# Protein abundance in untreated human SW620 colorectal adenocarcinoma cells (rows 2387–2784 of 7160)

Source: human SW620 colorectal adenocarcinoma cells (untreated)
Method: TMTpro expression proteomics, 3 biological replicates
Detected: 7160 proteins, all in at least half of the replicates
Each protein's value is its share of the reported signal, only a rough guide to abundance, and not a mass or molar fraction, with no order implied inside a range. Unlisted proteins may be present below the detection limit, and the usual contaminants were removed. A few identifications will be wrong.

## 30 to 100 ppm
Gene name,Protein
AAGAB,Alpha- and gamma-adaptin-binding protein p34
AAMDC,Mth938 domain-containing protein
AAR2,Protein AAR2 homolog
AATF,Protein AATF
ABCD1,ATP-binding cassette sub-family D member 1
ABCD3,ATP-binding cassette sub-family D member 3
ABRAXAS2,BRISC complex subunit Abraxas 2
ABT1,Activator of basal transcription 1
ACACA,Acetyl-CoA carboxylase 1
ACADSB,"Short/branched chain specific acyl-CoA dehydrogenase, mitochondrial"
ACBD3,Golgi resident protein GCP60
AFDN,Afadin
AGFG1,Arf-GAP domain and FG repeat-containing protein 1
AIF1L,Allograft inflammatory factor 1-like
AKAP8,A-kinase anchor protein 8
AKAP8L,A-kinase anchor protein 8-like
ALG13,UDP-N-acetylglucosamine transferase subunit ALG13
ANAPC1,Anaphase-promoting complex subunit 1
ANKLE2,Ankyrin repeat and LEM domain-containing protein 2
ANKMY2,Ankyrin repeat and MYND domain-containing protein 2
ANKRD17,Ankyrin repeat domain-containing protein 17
APOO,MICOS complex subunit MIC26
ARHGEF12,Rho guanine nucleotide exchange factor 12
ARL6IP1,ADP-ribosylation factor-like protein 6-interacting protein 1
ARL6IP4,ADP-ribosylation factor-like protein 6-interacting protein 4
ARMC10,Armadillo repeat-containing protein 10
ASPSCR1,Tether containing UBX domain for GLUT4
ATAD2,ATPase family AAA domain-containing protein 2
ATG4B,Cysteine protease ATG4B
ATP5F1D,"ATP synthase F(1) complex subunit delta, mitochondrial"
BAG3,BAG family molecular chaperone regulator 3
BAZ1A,Bromodomain adjacent to zinc finger domain protein 1A
BOD1L1,Biorientation of chromosomes in cell division protein 1-like 1
BRAT1,Integrator complex assembly factor BRAT1
C11orf98,Uncharacterized protein C11orf98
C2orf49,Ashwin
CCDC25,Coiled-coil domain-containing protein 25
CCDC51,Mitochondrial potassium channel
CCNK,Cyclin-K
CCNT1,Cyclin-T1
CCZ1B,Vacuolar fusion protein CCZ1 homolog B
CD99L2,CD99 antigen-like protein 2
CDC16,Cell division cycle protein 16 homolog
CDK9,Cyclin-dependent kinase 9
CDKN2AIP,CDKN2A-interacting protein
CEMIP,Cell migration-inducing and hyaluronan-binding protein
CEMIP2,Cell surface hyaluronidase CEMIP2
CENPS,Centromere protein S
CERS2,Ceramide synthase 2
CETN2,Centrin-2
CHAF1A,Chromatin assembly factor 1 subunit A
CHAF1B,Chromatin assembly factor 1 subunit B
CHCHD4,Mitochondrial intermembrane space import and assembly protein 40
CHD1,Chromodomain-helicase-DNA-binding protein 1
CHMP3,Charged multivesicular body protein 3
CHRAC1,Chromatin accessibility complex protein 1
CHTOP,Chromatin target of PRMT1 protein
CIP2A,Protein CIP2A
CLNS1A,Methylosome subunit pICln
CLPTM1L,Lipid scramblase CLPTM1L
CMTR1,Cap-specific mRNA (nucleoside-2'-O-)-methyltransferase 1
COIL,Coilin
COL1A1,Collagen alpha-1(I) chain
COMT,Catechol O-methyltransferase
CRIPT,Cysteine-rich PDZ-binding protein
CRK,Adapter molecule crk
CRNKL1,Crooked neck-like protein 1
CSNK1D,Casein kinase I isoform delta
CST7,Cystatin-F
CTSA,Lysosomal protective protein
CTSB,Cathepsin B
CWF19L1,CWF19-like protein 1
CYB5A,Cytochrome b5
CYC1,"Cytochrome c1, heme protein, mitochondrial"
DARS2,"Aspartate--tRNA ligase, mitochondrial"
DBT,"Lipoamide acyltransferase component of branched-chain alpha-keto acid dehydrogenase complex, mitochondrial"
DCAF1,DDB1- and CUL4-associated factor 1
DCP1A,mRNA-decapping enzyme 1A
DCTN4,Dynactin subunit 4
DCTPP1,dCTP pyrophosphatase 1
DCUN1D5,DCN1-like protein 5
DDX20,Probable ATP-dependent RNA helicase DDX20
DDX28,Probable ATP-dependent RNA helicase DDX28
DDX55,ATP-dependent RNA helicase DDX55
DHRS4,Dehydrogenase/reductase SDR family member 4
DHX29,ATP-dependent RNA helicase DHX29
DIS3L2,DIS3-like exonuclease 2
DNAJB6,DnaJ homolog subfamily B member 6
DNM1,Dynamin-1
DPY30,Protein dpy-30 homolog
DSN1,Kinetochore-associated protein DSN1 homolog
E2F4,Transcription factor E2F4
ECT2,Protein ECT2
EDC3,Enhancer of mRNA-decapping protein 3
EEFSEC,Selenocysteine-specific elongation factor
EIF2B4,Translation initiation factor eIF2B subunit delta
EIF2B5,Translation initiation factor eIF2B subunit epsilon
EIF4E,Eukaryotic translation initiation factor 4E
EIF4E2,Eukaryotic translation initiation factor 4E type 2
EIPR1,EARP and GARP complex-interacting protein 1
ELP3,Elongator complex protein 3
EMC1,ER membrane protein complex subunit 1
EMC8,ER membrane protein complex subunit 8
ENAH,Protein enabled homolog
EPHB2,Ephrin type-B receptor 2
EPS8,Epidermal growth factor receptor kinase substrate 8
ERGIC3,Endoplasmic reticulum-Golgi intermediate compartment protein 3
ETHE1,"Persulfide dioxygenase ETHE1, mitochondrial"
FAF2,FAS-associated factor 2
FAM3C,Protein FAM3C
FAR1,Fatty acyl-CoA reductase 1
FERMT1,Fermitin family homolog 1
FERMT2,Fermitin family homolog 2
FIBP,Acidic fibroblast growth factor intracellular-binding protein
FLAD1,FAD synthase
GAA,Lysosomal alpha-glucosidase
GABPA,GA-binding protein alpha chain
GAPVD1,GTPase-activating protein and VPS9 domain-containing protein 1
GAR1,H/ACA ribonucleoprotein complex subunit 1
GBA1,Lysosomal acid glucosylceramidase
GCHFR,GTP cyclohydrolase 1 feedback regulatory protein
GCLM,Glutamate--cysteine ligase regulatory subunit
GDA,Guanine deaminase
GDAP1,Ganglioside-induced differentiation-associated protein 1
GFUS,GDP-L-fucose synthase
GGA1,ADP-ribosylation factor-binding protein GGA1
GLRX,Glutaredoxin-1
GLRX5,"Glutaredoxin-related protein 5, mitochondrial"
GLYR1,Cytokine-like nuclear factor N-PAC
GMPPA,Mannose-1-phosphate guanylyltransferase regulatory subunit alpha
GNA13,Guanine nucleotide-binding protein subunit alpha-13
GNB1L,Guanine nucleotide-binding protein subunit beta-like protein 1
GNL3L,Guanine nucleotide-binding protein-like 3-like protein
GOLIM4,Golgi integral membrane protein 4
GOLPH3,Golgi phosphoprotein 3
GPN1,GPN-loop GTPase 1
GSDMD,Gasdermin-D
GTF2A2,Transcription initiation factor IIA subunit 2
GTF2B,Transcription initiation factor IIB
GTF3C1,General transcription factor 3C polypeptide 1
GTF3C5,General transcription factor 3C polypeptide 5
GTPBP10,GTP-binding protein 10
GUK1,Guanylate kinase
HDGFL3,Hepatoma-derived growth factor-related protein 3
HEATR1,HEAT repeat-containing protein 1
HIP1R,Huntingtin-interacting protein 1-related protein
HMGCS1,"Hydroxymethylglutaryl-CoA synthase, cytoplasmic"
HMGN3,High mobility group nucleosome-binding domain-containing protein 3
HSD17B11,Estradiol 17-beta-dehydrogenase 11
HSPA2,Heat shock-related 70 kDa protein 2
IAH1,Isoamyl acetate-hydrolyzing esterase 1 homolog
IBA57,"Iron-sulfur cluster assembly factor IBA57, mitochondrial"
IFT74,Intraflagellar transport protein 74 homolog
IRF2BP1,Interferon regulatory factor 2-binding protein 1
ITPRID2,Protein ITPRID2
KCNAB2,Voltage-gated potassium channel subunit beta-2
KGD4,Alpha-ketoglutarate dehydrogenase component 4
KIAA1143,Uncharacterized protein KIAA1143
KIF20A,Kinesin-like protein KIF20A
KIF23,Kinesin-like protein KIF23
KIF3A,Kinesin-like protein KIF3A
KIF3B,Kinesin-like protein KIF3B
KPNA1,Importin subunit alpha-5
KYAT3,Kynurenine--oxoglutarate transaminase 3
LARP4B,La-related protein 4B
LCLAT1,Lysocardiolipin acyltransferase 1
LCMT1,Leucine carboxyl methyltransferase 1
LEO1,RNA polymerase-associated protein LEO1
LGMN,Legumain
LIG3,DNA ligase 3
LLGL2,LLGL scribble cell polarity complex component 2
LLPH,Protein LLP homolog
LPP,Lipoma-preferred partner
LSM14A,Protein LSM14 homolog A
LSM5,U6 snRNA-associated Sm-like protein LSm5
LYPLAL1,Lysophospholipase-like protein 1
MAD1L1,Mitotic spindle assembly checkpoint protein MAD1
MAGED1,Melanoma-associated antigen D1
MAK16,Protein MAK16 homolog
MALT1,Mucosa-associated lymphoid tissue lymphoma translocation protein 1
MAP1S,Microtubule-associated protein 1S
MAP2K3,Dual specificity mitogen-activated protein kinase kinase 3
MARK2,Serine/threonine-protein kinase MARK2
MDN1,Midasin
ME1,NADP-dependent malic enzyme
METAP1,Methionine aminopeptidase 1
METTL26,Methyltransferase-like 26
METTL3,N(6)-adenosine-methyltransferase catalytic subunit METTL3
MGME1,Mitochondrial genome maintenance exonuclease 1
MICOS13,MICOS complex subunit MIC13
MMAB,Corrinoid adenosyltransferase MMAB
MOCS2,Molybdopterin synthase catalytic subunit
MORF4L2,Mortality factor 4-like protein 2
MOV10,Helicase MOV-10
MRPL16,Large ribosomal subunit protein uL16m
MRPL21,Large ribosomal subunit protein bL21m
MRPL24,Large ribosomal subunit protein uL24m
MRPL27,Large ribosomal subunit protein bL27m
MRPL32,Large ribosomal subunit protein bL32m
MRPL42,Large ribosomal subunit protein mL42
MRPL50,Large ribosomal subunit protein mL50
MRPL53,Large ribosomal subunit protein mL53
MRPL9,Large ribosomal subunit protein bL9m
MRPS9,Small ribosomal subunit protein uS9m
MTOR,Serine/threonine-protein kinase mTOR
MTPAP,"Poly(A) RNA polymerase, mitochondrial"
MTX1,Metaxin-1
MTX2,Metaxin-2
MYCBP,c-Myc-binding protein
MYO1C,Unconventional myosin-Ic
MYO1E,Unconventional myosin-Ie
MYO9B,Unconventional myosin-IXb
NADK2,"NAD kinase 2, mitochondrial"
NADSYN1,Glutamine-dependent NAD(+) synthetase
NAGK,N-acetyl-D-glucosamine kinase
NAXD,ATP-dependent (S)-NAD(P)H-hydrate dehydratase
NCLN,BOS complex subunit NCLN
NCSTN,Nicastrin
NDC1,Nucleoporin NDC1
NDUFA10,"NADH dehydrogenase [ubiquinone] 1 alpha subcomplex subunit 10, mitochondrial"
NDUFA13,NADH dehydrogenase [ubiquinone] 1 alpha subcomplex subunit 13
NDUFA9,"NADH dehydrogenase [ubiquinone] 1 alpha subcomplex subunit 9, mitochondrial"
NDUFB6,NADH dehydrogenase [ubiquinone] 1 beta subcomplex subunit 6
NELFA,Negative elongation factor A
NELFB,Negative elongation factor B
NENF,Neudesin
NFS1,Cysteine desulfurase
NFU1,"NFU1 iron-sulfur cluster scaffold homolog, mitochondrial"
NFXL1,NF-X1-type zinc finger protein NFXL1
NGEF,Ephexin-1
NHERF2,Na(+)/H(+) exchange regulatory cofactor NHE-RF2
NHLRC2,NHL repeat-containing protein 2
NIPBL,Nipped-B-like protein
NIT1,Deaminated glutathione amidase
NKD1,Protein naked cuticle homolog 1
NOL10,Nucleolar protein 10
NOM1,Nucleolar MIF4G domain-containing protein 1
NOP14,Nucleolar protein 14
NOTUM,Palmitoleoyl-protein carboxylesterase NOTUM
NPC2,NPC intracellular cholesterol transporter 2
NPM3,Nucleoplasmin-3
NSUN5,28S rRNA (cytosine-C(5))-methyltransferase
NT5C2,Cytosolic purine 5'-nucleotidase
NT5C3A,Cytosolic 5'-nucleotidase 3A
NTMT1,N-terminal Xaa-Pro-Lys N-methyltransferase 1
NTPCR,Cancer-related nucleoside-triphosphatase
NUB1,NEDD8 ultimate buster 1
NXN,Nucleoredoxin
OGT,UDP-N-acetylglucosamine--peptide N-acetylglucosaminyltransferase 110 kDa subunit
OPTN,Optineurin
OSBPL9,Oxysterol-binding protein-related protein 9
OXA1L,Mitochondrial inner membrane protein OXA1L
P3H1,Prolyl 3-hydroxylase 1
PAAF1,Proteasomal ATPase-associated factor 1
PAK1,Serine/threonine-protein kinase PAK 1
PALM2AKAP2,PALM2-AKAP2 fusion protein
PARVA,Alpha-parvin
PC,"Pyruvate carboxylase, mitochondrial"
PCCA,"Propionyl-CoA carboxylase alpha chain, mitochondrial"
PDCD2L,Programmed cell death protein 2-like
PDF,"Peptide deformylase, mitochondrial"
PDK3,"[Pyruvate dehydrogenase (acetyl-transferring)] kinase isozyme 3, mitochondrial"
PDPR,"Pyruvate dehydrogenase phosphatase regulatory subunit, mitochondrial"
PEX14,Peroxisomal membrane protein PEX14
PHF14,PHD finger protein 14
PHF3,PHD finger protein 3
PIR,Pirin
PITRM1,"Presequence protease, mitochondrial"
PLK1,Serine/threonine-protein kinase PLK1
PLOD1,"Procollagen-lysine,2-oxoglutarate 5-dioxygenase 1"
PML,Protein PML
PNPO,Pyridoxine-5'-phosphate oxidase
POLDIP2,Polymerase delta-interacting protein 2
POLR1E,DNA-directed RNA polymerase I subunit RPA49
POLR1G,DNA-directed RNA polymerase I subunit RPA34
POLRMT,"DNA-directed RNA polymerase, mitochondrial"
PPCS,Phosphopantothenate--cysteine ligase
PPM1A,Protein phosphatase 1A
PPM1B,Protein phosphatase 1B
PPP1R14B,Protein phosphatase 1 regulatory subunit 14B
PPP3CA,Protein phosphatase 3 catalytic subunit alpha
PRCP,Lysosomal Pro-X carboxypeptidase
PRIM2,DNA primase large subunit
PRKAA1,5'-AMP-activated protein kinase catalytic subunit alpha-1
PRKAR1B,cAMP-dependent protein kinase type I-beta regulatory subunit
PRKCD,Protein kinase C delta type
PRPSAP1,Phosphoribosyl pyrophosphate synthase-associated protein 1
PTPN23,Tyrosine-protein phosphatase non-receptor type 23
PTPN6,Tyrosine-protein phosphatase non-receptor type 6
PUS1,Pseudouridylate synthase 1 homolog
PWP2,Periodic tryptophan protein 2 homolog
RAB11FIP1,Rab11 family-interacting protein 1
RAB13,Ras-related protein Rab-13
RAB32,Ras-related protein Rab-32
RAB4A,Ras-related protein Rab-4A
RAB5A,Ras-related protein Rab-5A
RABEPK,Rab9 effector protein with kelch motifs
RABGAP1,Rab GTPase-activating protein 1
RACGAP1,Rac GTPase-activating protein 1
RALA,Ras-related protein Ral-A
RANBP10,Ran-binding protein 10
RAP2B,Ras-related protein Rap-2b
RBMS2,"RNA-binding motif, single-stranded-interacting protein 2"
RBPJ,Recombining binding protein suppressor of hairless
RCN2,Reticulocalbin-2
RELA,Transcription factor p65
RFC3,Replication factor C subunit 3
RHOT2,Mitochondrial Rho GTPase 2
RIC8A,Chaperone Ric-8A
RNASEH2B,Ribonuclease H2 subunit B
RNF114,E3 ubiquitin-protein ligase RNF114
RNF181,E3 ubiquitin-protein ligase RNF181
RPA3,Replication protein A 14 kDa subunit
RPAIN,RPA-interacting protein
RPP30,Ribonuclease P protein subunit p30
RPRD2,Regulation of nuclear pre-mRNA domain-containing protein 2
RPS19BP1,Active regulator of SIRT1
RPS6KA1,Ribosomal protein S6 kinase alpha-1
RRP8,Ribosomal RNA-processing protein 8
S100A16,Protein S100-A16
SAR1B,Small COPII coat GTPase SAR1B
SCAMP3,Secretory carrier-associated membrane protein 3
SCO2,"Protein SCO2 homolog, mitochondrial"
SERPINB9,Serpin B9
SFRP5,Secreted frizzled-related protein 5
SH3GLB2,Endophilin-B2
SHPK,Sedoheptulokinase
SLC12A7,Solute carrier family 12 member 7
SLC25A1,"Tricarboxylate transport protein, mitochondrial"
SLC25A20,Mitochondrial carnitine/acylcarnitine carrier protein
SLC7A6OS,Probable RNA polymerase II nuclear localization protein SLC7A6OS
SLU7,Pre-mRNA-splicing factor SLU7
SMAP1,Stromal membrane-associated protein 1
SMTN,Smoothelin
SNRPE,Small nuclear ribonucleoprotein E
SOAT1,Sterol O-acyltransferase 1
SPECC1,Cytospin-B
SPINT1,Kunitz-type protease inhibitor 1
SQSTM1,Sequestosome-1
SRC,Proto-oncogene tyrosine-protein kinase Src
SRP19,Signal recognition particle 19 kDa protein
SRSF10,Serine/arginine-rich splicing factor 10
STAT3,Signal transducer and activator of transcription 3
STUB1,E3 ubiquitin-protein ligase CHIP
STX18,Syntaxin-18
SUGP1,SURP and G-patch domain-containing protein 1
SUGP2,SURP and G-patch domain-containing protein 2
SZRD1,SUZ RNA-binding domain-containing
TAGLN,Transgelin
TARS2,"Threonine--tRNA ligase, mitochondrial"
TBC1D15,TBC1 domain family member 15
TEAD1,Transcriptional enhancer factor TEF-1
TFIP11,Tuftelin-interacting protein 11
TGFBI,Transforming growth factor-beta-induced protein ig-h3
THEM6,Protein THEM6
TIMM50,Mitochondrial import inner membrane translocase subunit TIM50
TMED4,Transmembrane emp24 domain-containing protein 4
TMED7,Transmembrane emp24 domain-containing protein 7
TMEM87A,Transmembrane protein 87A
TNIK,TRAF2 and NCK-interacting protein kinase
TOMM22,Mitochondrial import receptor subunit TOM22 homolog
TPM2,Tropomyosin beta chain
TRAPPC2L,Trafficking protein particle complex subunit 2-like protein
TRRAP,Transformation/transcription domain-associated protein
TSPO,Translocator protein
TUBB6,Tubulin beta-6 chain
TXN2,"Thioredoxin, mitochondrial"
TXNL4B,Thioredoxin-like protein 4B
UBE2Q1,Ubiquitin-conjugating enzyme E2 Q1
UBE4A,Ubiquitin conjugation factor E4 A
UBR7,Putative E3 ubiquitin-protein ligase UBR7
UFM1,Ubiquitin-fold modifier 1
USE1,Vesicle transport protein USE1
USF2,Upstream stimulatory factor 2
USP11,Ubiquitin carboxyl-terminal hydrolase 11
USP36,Ubiquitin carboxyl-terminal hydrolase 36
USP47,Ubiquitin carboxyl-terminal hydrolase 47
UTP11,Probable U3 small nucleolar RNA-associated protein 11
VKORC1L1,Vitamin K epoxide reductase complex subunit 1-like protein 1
VPS11,Vacuolar protein sorting-associated protein 11 homolog
VPS13C,Intermembrane lipid transfer protein VPS13C
VPS16,Vacuolar protein sorting-associated protein 16 homolog
VPS25,Vacuolar protein-sorting-associated protein 25
VPS33A,Vacuolar protein sorting-associated protein 33A
VPS36,Vacuolar protein-sorting-associated protein 36
VTI1A,Vesicle transport through interaction with t-SNAREs homolog 1A
XPNPEP3,Xaa-Pro aminopeptidase 3
XRCC4,DNA repair protein XRCC4
YARS2,"Tyrosine--tRNA ligase, mitochondrial"
YBX3,Y-box-binding protein 3
YJU2,Splicing factor YJU2
ZC3H8,Zinc finger CCCH domain-containing protein 8
ZC3HC1,Zinc finger C3HC-type protein 1
ZCCHC8,Zinc finger CCHC domain-containing protein 8
ZNF711,Zinc finger protein 711
ZNF714,Zinc finger protein 714
ZNRD2,Protein ZNRD2
ZWINT,Outer kinetochore KNL1 complex subunit ZWINT